Title: CHLRE_03g171100v5, Uncharacterized protein, Chlamydomonas reinhardtii

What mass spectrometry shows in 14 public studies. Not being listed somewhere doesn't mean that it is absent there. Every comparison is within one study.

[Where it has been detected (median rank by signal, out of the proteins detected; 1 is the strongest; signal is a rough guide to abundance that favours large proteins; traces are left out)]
- cultured cells; #1100 of 2800 (13 studies, middle half 900 to 1300)

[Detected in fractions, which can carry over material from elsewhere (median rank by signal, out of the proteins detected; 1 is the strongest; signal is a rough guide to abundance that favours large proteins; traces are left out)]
- cultured cells, thylakoids; #550 of 2200 (1 study)

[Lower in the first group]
- Chlamydomonas reinhardtii cells grown photoautotrophically in TP medium (strains CC-124, CC-125 and CC-4375 IFT46::YFP); high light for 24 h vs normal light: 1.6-fold (n=12)
- Chlamydomonas reinhardtii CC-4349 cells grown photoautotrophically; very low CO2 (24 h) vs high CO2, in wild type: 1.8-fold (n=6)
- Chlamydomonas reinhardtii CC-4349 cells grown photoautotrophically; CP12 deletion vs wild type, at high CO2: 1.9-fold (n=6)

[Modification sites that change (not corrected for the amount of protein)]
- S96 phosphorylation (CHLRE_03g171100v5): Chlamydomonas reinhardtii cells grown photoautotrophically in TP medium (strains CC-124, CC-125 and CC-4375 IFT46::YFP); high light for 24 h vs normal light: 9.8-fold lower (n=12)